## Arabidopsis thaliana At5g44400 (Berberine bridge enzyme-like 26) [Q9FKU8]

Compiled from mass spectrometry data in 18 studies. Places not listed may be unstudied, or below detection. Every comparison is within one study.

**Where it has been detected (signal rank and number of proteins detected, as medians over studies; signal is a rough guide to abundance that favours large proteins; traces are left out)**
- mature pollen; rank 1700 of 3700 (1 study)
- whole plant; rank 2600 of 4600 (3 studies, 1200 to 2900)
- root; rank 2700 of 4800 (3 studies, 1400 to 2700)
- seedling; rank 3600 of 5300 (2 studies, 3100 to 4100)

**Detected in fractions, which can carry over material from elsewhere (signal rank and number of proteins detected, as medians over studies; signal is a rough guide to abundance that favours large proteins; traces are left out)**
- rosette, apoplast; rank 120 of 820 (1 study)
- leaf apoplast, apoplastic fluid; rank 200 of 1400 (2 studies, 110 to 280)
- leaf, cell wall; rank 260 of 2300 (1 study)
- leaf apoplast, apoplastic fluid (Arabidopsis thaliana with Albugo candida); rank 380 of 2000 (1 study)
- leaf apoplast, apoplastic fluid (Arabidopsis thaliana with Albugo laibachii); rank 440 of 2000 (1 study)

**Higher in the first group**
- rosette leaves of six-week-old isoprene-emitting (isoprene synthase-expressing) Arabidopsis thaliana plants vs rosette leaves of six-week-old Arabidopsis thaliana wild-type plants | isoprene-emitting vs wild type, both under drought stress | 2.4× (n=4)
- 12-day-old Arabidopsis thaliana seedlings | snap33-1 mutant vs wild type | 1.9× (n=3)

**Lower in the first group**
- leaves of mature rosette of Arabidopsis thaliana | ciaf1-1 mutant vs wild type Col-0 | 1.3× (n=2)
- seedlings of Arabidopsis thaliana Col-0 | 150 mM NaCl for 2 days vs untreated, in Col-0 | 2.6× (n=3)

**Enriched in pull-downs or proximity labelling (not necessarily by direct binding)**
- AtGRP7 RNA-bait pull-downs from nuclear protein extract of Arabidopsis thaliana seedlings vs empty-bead pull-downs from nuclear protein extract of Arabidopsis thaliana seedlings | AtGRP7 RNA bait pull-down vs empty beads | 4.3× (n=4)
- streptavidin bead pull-downs of nucleoplasmic extracts from aerial parts of 14-day-old Arabidopsis thaliana Col-0 plants | pri-miR159a stem-loop RNA pull-down vs empty beads | 3.1× (n=4)